Tubulin beta chain (tbb-1) in Caenorhabditis elegans

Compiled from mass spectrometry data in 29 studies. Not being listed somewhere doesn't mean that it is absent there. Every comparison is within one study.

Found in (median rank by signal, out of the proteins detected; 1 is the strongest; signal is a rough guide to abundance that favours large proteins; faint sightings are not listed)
- embryo	#10 of 1900 (1 study)
- intestine	#72 of 2100 (1 study)
- gonad	#90 of 2500 (1 study)
- whole animal	#240 of 4700 (4 studies, 17 to 840)
- larva	#470 of 3300 (1 study)
- dauer larva	#460 of 3100 (1 study)
- young adult	#460 of 3000 (2 studies, 14 to 910)
- whole body	#510 of 3300 (6 studies, 9 to 900)
- whole organism	#580 of 3800 (7 studies, 340 to 1800)
- adult worm	#430 of 2100 (1 study)
- germline	#310 of 720 (1 study)
- L4 larva	#500 of 1700 (1 study)

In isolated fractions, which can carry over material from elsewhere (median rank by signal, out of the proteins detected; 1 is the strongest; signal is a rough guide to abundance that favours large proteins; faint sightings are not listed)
- whole-animal lysate, insoluble fraction	#300 of 2700 (1 study)
- whole animal, insoluble fraction	#400 of 3900 (1 study)
- whole-animal lysate, soluble fraction	#560 of 4000 (1 study)
- whole animal, polysomes	#820 of 2900 (1 study)

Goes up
- day 6 vs day 0, wild type — insoluble protein aggregates from Caenorhabditis elegans — 1.5-fold (n=3)
- added Hsp16.2 vs no added chaperone — insoluble fraction of lysate from non-synchronized hsp-17 deletion Caenorhabditis elegans heated at 37 °C — 1.9-fold (n=4)
- added Sip1 vs no added chaperone — insoluble fraction of lysate from non-synchronized hsp-17 deletion Caenorhabditis elegans heated at 37 °C — 1.5-fold (n=4)
- 200 µg/mL silica nanoparticles vs water mock control — whole 4-day-old adult Caenorhabditis elegans EG1285 unc-47p::GFP GABAergic reporter worms — 1.5-fold (n=6)

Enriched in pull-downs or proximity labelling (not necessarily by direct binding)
- GFP-SNA-1 anti-GFP pull-down vs control beads — immunoprecipitates from embryonic extract of Caenorhabditis elegans expressing GFP-tagged SNA-1 — 7.9-fold (n=3)
- TurboID::PRG-1 pull-down vs TurboID::PIE-1 3'UTR control — TurboID proximity-labelling pull-downs from adult Caenorhabditis elegans — 2.4-fold (n=3)
- SUTU-7::TurboID pull-down vs SEC-61.B TurboID control — streptavidin pull-downs of biotinylated proteins from whole L4/young adult Caenorhabditis elegans MP3 strain — quantified only in SUTU-7 bait (n=3)

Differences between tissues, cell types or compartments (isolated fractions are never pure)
- gonad vs intestine — Caenorhabditis elegans — 3.3-fold lower (n=3)